# A0A0D9R541 (LAM_G_DOMAIN domain-containing protein), Chlorocebus sabaeus

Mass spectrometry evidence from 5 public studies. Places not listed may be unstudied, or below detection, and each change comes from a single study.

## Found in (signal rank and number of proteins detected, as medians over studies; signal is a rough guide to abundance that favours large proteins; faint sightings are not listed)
Vero E6 cells — no. 920 of 5100 (2 studies, 780 to 1100)
Vero E6 cells (Chlorocebus sabaeus with Severe acute respiratory syndrome coronavirus 2) — no. 1400 of 4300 (4 studies, 850 to 1900)
COS-7 cells — no. 4400 of 7900 (1 study)

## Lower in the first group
Vero E6 African green monkey kidney cells; SARS-CoV-2 infection (24 h) vs mock: 1.7x (n=3)